Title: NFAM1 (NFAT activation molecule 1) in Homo sapiens

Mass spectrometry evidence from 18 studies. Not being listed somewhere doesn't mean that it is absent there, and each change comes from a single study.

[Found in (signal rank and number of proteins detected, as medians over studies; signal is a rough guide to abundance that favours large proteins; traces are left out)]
* blood neutrophils; #2000 of 3900 (6 studies, 1500 to 2700)
* monocytes; #2300 of 3900 (1 study)
* macrophages; #2400 of 3900 (1 study)
* neutrophils; #2800 of 5000 (1 study)
* monocyte-derived macrophages; #3200 of 5700 (4 studies, 1500 to 3700)
* iPSC-derived microglia; #4000 of 6700 (2 studies)
* pelvis; #3800 of 5400 (1 study)
* iPSC-derived macrophages; #6400 of 9100 (1 study)

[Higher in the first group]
* PMA-differentiated M0 macrophages vs undifferentiated THP-1 monocytes — PMA-differentiated human THP-1 macrophages vs human THP-1 cells — 1.8-fold (n=3)